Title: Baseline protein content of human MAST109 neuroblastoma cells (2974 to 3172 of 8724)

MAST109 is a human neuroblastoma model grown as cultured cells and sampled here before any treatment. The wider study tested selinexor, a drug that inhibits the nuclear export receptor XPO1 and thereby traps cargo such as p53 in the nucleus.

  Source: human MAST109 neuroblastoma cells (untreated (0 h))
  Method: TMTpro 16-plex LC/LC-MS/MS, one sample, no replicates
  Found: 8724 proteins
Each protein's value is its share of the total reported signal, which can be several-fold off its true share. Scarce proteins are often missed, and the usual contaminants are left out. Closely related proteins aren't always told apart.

gene_name	accession	protein	amount (ppm)
THUMPD1	Q9NXG2	THUMP domain-containing protein 1	40
FAHD2A	Q96GK7	Oxaloacetate tautomerase FAHD2A, mitochondrial	40
P2RX3	P56373	P2X purinoceptor 3	40
NSG2	Q9Y328	Neuronal vesicle trafficking-associated protein 2	40
MIX23	Q4VC31	Protein MIX23	40
ESYT1	Q9BSJ8	Extended synaptotagmin-1	40
MRPS17	Q9Y2R5	Small ribosomal subunit protein uS17m	40
ZC3HAV1	C9J6P4	Zinc finger CCCH-type antiviral protein 1	40
SMU1	Q2TAY7	WD40 repeat-containing protein SMU1	40
MBOAT7	Q96N66	Membrane-bound acylglycerophosphatidylinositol O-acyltransferase MBOAT7	40
KIN	O60870	DNA/RNA-binding protein KIN17	40
PPAT	Q06203	Amidophosphoribosyltransferase	40
MTDH	Q86UE4	Protein LYRIC	40
VPS39	Q96JC1	Vam6/Vps39-like protein	40
CWC27	Q6UX04	Spliceosome-associated protein CWC27 homolog	40
CCDC134	Q9H6E4	Coiled-coil domain-containing protein 134	40
TMEM120A	Q9BXJ8	Transmembrane protein 120A	40
ERBIN	Q96RT1	Erbin	40
COX7A2	P14406	Cytochrome c oxidase subunit 7A2, mitochondrial	40
THNSL1	Q8IYQ7	Threonine synthase-like 1	40
PLK1	P53350	Serine/threonine-protein kinase PLK1	40
CMC2	Q9NRP2	COX assembly mitochondrial protein 2 homolog	40
SMG8	Q8ND04	Nonsense-mediated mRNA decay factor SMG8	40
SV2A	Q7L0J3	Synaptic vesicle glycoprotein 2A	40
UBQLN4	Q9NRR5	Ubiquilin-4	40
NAA10	P41227	N-alpha-acetyltransferase 10	40
MEN1	O00255	Menin	39
IDH3A	P50213	Isocitrate dehydrogenase [NAD] subunit alpha, mitochondrial	39
MAX	P61244	Protein max	39
INF2	Q27J81	Inverted formin-2	39
TTC27	Q6P3X3	Tetratricopeptide repeat protein 27	39
COG5	Q9UP83	Conserved oligomeric Golgi complex subunit 5	39
HMG20B	Q9P0W2	SWI/SNF-related matrix-associated actin-dependent regulator of chromatin subfamily E member 1-related	39
TJP2	Q9UDY2	Tight junction protein 2	39
RPS27	P42677	Small ribosomal subunit protein eS27	39
TXNL1	O43396	Thioredoxin-like protein 1	39
MAB21L1	Q13394	Putative nucleotidyltransferase MAB21L1	39
UBE2L6	O14933	Ubiquitin/ISG15-conjugating enzyme E2 L6	39
STX12	Q86Y82	Syntaxin-12	39
NELFCD	Q8IXH7	Negative elongation factor C/D	39
B7Z977	B7Z977	cDNA FLJ55568, highly similar to Rho/Rac guanine nucleotide exchange factor 2	39
HMBS	P08397	Porphobilinogen deaminase	39
FRRS1L	Q9P0K9	DOMON domain-containing protein FRRS1L	39
PAK3	O75914	Serine/threonine-protein kinase PAK 3	39
HIRIP3	Q9BW71	HIRA-interacting protein 3	39
HIBCH	Q6NVY1	3-hydroxyisobutyryl-CoA hydrolase, mitochondrial	39
ABT1	Q9ULW3	Activator of basal transcription 1	39
PNP	P00491	Purine nucleoside phosphorylase	39
GSK3B	P49841	Glycogen synthase kinase-3 beta	39
IKBKG	Q9Y6K9	NF-kappa-B essential modulator	39
NMT1	P30419	Glycylpeptide N-tetradecanoyltransferase 1	39
YES1	P07947	Tyrosine-protein kinase Yes	39
RPUSD4	Q96CM3	Pseudouridylate synthase RPUSD4, mitochondrial	39
PAGR1	Q9BTK6	PAXIP1-associated glutamate-rich protein 1	39
SPAST	Q9UBP0	Spastin	39
POLR3D	P05423	DNA-directed RNA polymerase III subunit RPC4	39
SCO1	O75880	Protein SCO1 homolog, mitochondrial	39
RNGTT	O60942	mRNA-capping enzyme	39
MRTO4	Q9UKD2	mRNA turnover protein 4 homolog	39
PODXL2	Q9NZ53	Podocalyxin-like protein 2	39
XRCC4	Q13426	DNA repair protein XRCC4	39
WFS1	O76024	Wolframin	39
KSR1	Q8IVT5	Kinase suppressor of Ras 1	39
GAK	O14976	Cyclin-G-associated kinase	39
TXNDC12	O95881	Thioredoxin domain-containing protein 12	39
TANC2	Q9HCD6	Protein TANC2	39
CDKAL1	Q5VV42	Threonylcarbamoyladenosine tRNA methylthiotransferase	39
LNPK	Q9C0E8	Endoplasmic reticulum junction formation protein lunapark	39
GK5	Q6ZS86	Glycerol kinase 5	39
FOXRED1	Q96CU9	FAD-dependent oxidoreductase domain-containing protein 1	39
SLC39A10	Q9ULF5	Zinc transporter ZIP10	39
CIZ1	Q9ULV3	Cip1-interacting zinc finger protein	39
DDX49	Q9Y6V7	Probable ATP-dependent RNA helicase DDX49	39
MRPS2	Q9Y399	Small ribosomal subunit protein uS2m	39
TRIO	O75962	Triple functional domain protein	39
SRPRB	Q9Y5M8	Signal recognition particle receptor subunit beta	39
NRM	Q8IXM6	Nurim	39
C1orf198	Q9H425	Uncharacterized protein C1orf198	39
MAGI3	Q5TCQ9	Membrane-associated guanylate kinase, WW and PDZ domain-containing protein 3	39
FN3KRP	Q9HA64	Ketosamine-3-kinase	39
DNMT3B	Q9UBC3	DNA (cytosine-5)-methyltransferase 3B	39
AGL	P35573	Glycogen debranching enzyme	39
HSD17B12	Q53GQ0	Very-long-chain 3-oxoacyl-CoA reductase	39
SMARCD2	Q92925	SWI/SNF-related matrix-associated actin-dependent regulator of chromatin subfamily D member 2	39
VPS13C	Q709C8	Intermembrane lipid transfer protein VPS13C	39
LIMCH1	Q9UPQ0	LIM and calponin homology domains-containing protein 1	38
GPATCH4	Q5T3I0	G patch domain-containing protein 4	38
ARL6IP5	O75915	PRA1 family protein 3	38
UBE4A	Q14139	Ubiquitin conjugation factor E4 A	38
METTL26	Q96S19	Methyltransferase-like 26	38
TRMT112	Q9UI30	Multifunctional methyltransferase subunit TRM112-like protein	38
KIF4B	Q2VIQ3	Chromosome-associated kinesin KIF4B	38
UFL1	O94874	E3 UFM1-protein ligase 1	38
NUDT12	Q9BQG2	NAD-capped RNA hydrolase NUDT12	38
ACTR2	P61160	Actin-related protein 2	38
DIP2B	Q9P265	Disco-interacting protein 2 homolog B	38
CTU1	Q7Z7A3	Cytoplasmic tRNA 2-thiolation protein 1	38
EIF3K	Q9UBQ5	Eukaryotic translation initiation factor 3 subunit K	38
IQSEC1	A0A3B3IRZ4	IQ motif and SEC7 domain-containing protein 1	38
COG4	A0A024QZ89	Component of oligomeric Golgi complex 4	38
WASHC5	Q12768	WASH complex subunit 5	38
MFN2	O95140	Mitofusin-2	38
PPFIA1	Q13136	Liprin-alpha-1	38
PCSK1N	Q9UHG2	ProSAAS	38
NDUFS7	O75251	NADH dehydrogenase [ubiquinone] iron-sulfur protein 7, mitochondrial	38
ANKMY2	Q8IV38	Ankyrin repeat and MYND domain-containing protein 2	38
CARMIL1	Q5VZK9	F-actin-uncapping protein LRRC16A	38
UCKL1	Q9NWZ5	Uridine-cytidine kinase-like 1	38
PRR36	Q9H6K5	Proline-rich protein 36	38
EIF2D	P41214	Eukaryotic translation initiation factor 2D	38
CRTC1	Q6UUV9	CREB-regulated transcription coactivator 1	38
PDE12	Q6L8Q7	2',5'-phosphodiesterase 12	38
USP10	Q14694	Ubiquitin carboxyl-terminal hydrolase 10	38
NMD3	Q96D46	60S ribosomal export protein NMD3	38
SLC1A5	Q15758	Neutral amino acid transporter B(0)	38
PALLD	Q8WX93	Palladin	38
MPHOSPH6	Q99547	M-phase phosphoprotein 6	38
NEDD4L	Q96PU5	E3 ubiquitin-protein ligase NEDD4-like	38
HECTD4	Q9Y4D8	Probable E3 ubiquitin-protein ligase HECTD4	38
EDC3	Q96F86	Enhancer of mRNA-decapping protein 3	38
TTC17	Q96AE7	Tetratricopeptide repeat protein 17	38
CAMSAP1	Q5T5Y3	Calmodulin-regulated spectrin-associated protein 1	38
VPS33A	Q96AX1	Vacuolar protein sorting-associated protein 33A	38
DHX40	Q8IX18	Probable ATP-dependent RNA helicase DHX40	38
KDM1B	Q8NB78	Lysine-specific histone demethylase 2	38
PDLIM5	Q96HC4	PDZ and LIM domain protein 5	38
Q59ES3	Q59ES3	Amino acid transporter	38
SETD7	Q8WTS6	Histone-lysine N-methyltransferase SETD7	38
DKFZp779O048	Q7Z683	Uncharacterized protein DKFZp779O048	38
AKAP17A	Q02040	A-kinase anchor protein 17A	38
CAAP1	Q9H8G2	Caspase activity and apoptosis inhibitor 1	38
CDC42BPA	Q5VT25	Serine/threonine-protein kinase MRCK alpha	38
KGD4	P82909	Alpha-ketoglutarate dehydrogenase component 4	38
MTMR1	Q13613	Phosphatidylinositol-3-phosphate phosphatase MTMR1	38
RRP15	Q9Y3B9	RRP15-like protein	38
INPPL1	O15357	Phosphatidylinositol 3,4,5-trisphosphate 5-phosphatase 2	38
ANXA2	P07355	Annexin A2	38
EXOC5	O00471	Exocyst complex component 5	38
SESTD1	Q86VW0	SEC14 domain and spectrin repeat-containing protein 1	37
TOPBP1	Q92547	DNA topoisomerase 2-binding protein 1	37
CSNK2B	P67870	Casein kinase II subunit beta	37
PQBP1	O60828	Polyglutamine-binding protein 1	37
PCF11	O94913	Pre-mRNA cleavage complex 2 protein Pcf11	37
BRAP	Q7Z569	BRCA1-associated protein	37
NCOR2	Q9Y618	Nuclear receptor corepressor 2	37
SCAF4	O95104	SR-related and CTD-associated factor 4	37
HERC2	O95714	E3 ubiquitin-protein ligase HERC2	37
WDR46	O15213	WD repeat-containing protein 46	37
ANLN	Q9NQW6	Anillin	37
COG7	P83436	Conserved oligomeric Golgi complex subunit 7	37
BIN1	O00499	Myc box-dependent-interacting protein 1	37
DDX55	Q8NHQ9	ATP-dependent RNA helicase DDX55	37
KIFBP	Q96EK5	KIF-binding protein	37
TMTC3	Q6ZXV5	Protein O-mannosyl-transferase TMTC3	37
ALG9	Q9H6U8	Alpha-1,2-mannosyltransferase ALG9	37
FAM120A	Q9NZB2	Constitutive coactivator of PPAR-gamma-like protein 1	37
USP16	Q9Y5T5	Ubiquitin carboxyl-terminal hydrolase 16	37
MED22	Q15528	Mediator of RNA polymerase II transcription subunit 22	37
ARL8A	Q96BM9	ADP-ribosylation factor-like protein 8A	37
TBC1D4	O60343	TBC1 domain family member 4	37
CELF2	A0A0J9YXJ0	CUGBP Elav-like family member 2	37
VMA21	Q3ZAQ7	Vacuolar ATPase assembly integral membrane protein VMA21	37
CHRNA3	P32297	Neuronal acetylcholine receptor subunit alpha-3	37
ZNF598	Q86UK7	E3 ubiquitin-protein ligase ZNF598	37
NDUFAF2	Q8N183	NADH dehydrogenase [ubiquinone] 1 alpha subcomplex assembly factor 2	37
SHOC2	Q9UQ13	Leucine-rich repeat protein SHOC-2	37
PLXNB2	O15031	Plexin-B2	37
GRID2	O43424	Glutamate receptor ionotropic, delta-2	37
NFKBIE	O00221	NF-kappa-B inhibitor epsilon	37
SEC24B	O95487	Protein transport protein Sec24B	37
SMARCD3	Q6STE5	SWI/SNF-related matrix-associated actin-dependent regulator of chromatin subfamily D member 3	37
FAM107B	Q9H098	Protein FAM107B	37
GGA3	Q9NZ52	ADP-ribosylation factor-binding protein GGA3	37
ING2	Q9H160	Inhibitor of growth protein 2	37
CYB5B	O43169	Cytochrome b5 type B	37
ITGB5	P18084	Integrin beta-5	37
PDGFRB	P09619	Platelet-derived growth factor receptor beta	37
MAGI2	Q86UL8	Membrane-associated guanylate kinase, WW and PDZ domain-containing protein 2	37
TSNAX	Q99598	Translin-associated protein X	37
ME1	P48163	NADP-dependent malic enzyme	37
MFN1	Q8IWA4	Mitofusin-1	37
RTF2	Q9BY42	Replication termination factor 2	37
LRRC47	Q8N1G4	Leucine-rich repeat-containing protein 47	37
CPPED1	Q9BRF8	Serine/threonine-protein phosphatase CPPED1	37
ANKLE2	Q86XL3	Ankyrin repeat and LEM domain-containing protein 2	37
NELFB	Q8WX92	Negative elongation factor B	37
NDUFV3	P56181	NADH dehydrogenase [ubiquinone] flavoprotein 3, mitochondrial	37
TIMELESS	Q9UNS1	Protein timeless homolog	37
KNOP1	Q1ED39	Lysine-rich nucleolar protein 1	37
RB1	P06400	Retinoblastoma-associated protein	37
SF1	Q15637	Splicing factor 1	37
SCAF1	Q9H7N4	Splicing factor, arginine/serine-rich 19	37
WDR48	Q8TAF3	WD repeat-containing protein 48	37
ARMCX1	Q9P291	Armadillo repeat-containing X-linked protein 1	37
PAK1IP1	Q9NWT1	p21-activated protein kinase-interacting protein 1	37
CAPZA2	P47755	F-actin-capping protein subunit alpha-2	37
HDAC5	Q9UQL6	Histone deacetylase 5	37
SSBP1	Q04837	Single-stranded DNA-binding protein, mitochondrial	37
RAF1	P04049	RAF proto-oncogene serine/threonine-protein kinase	37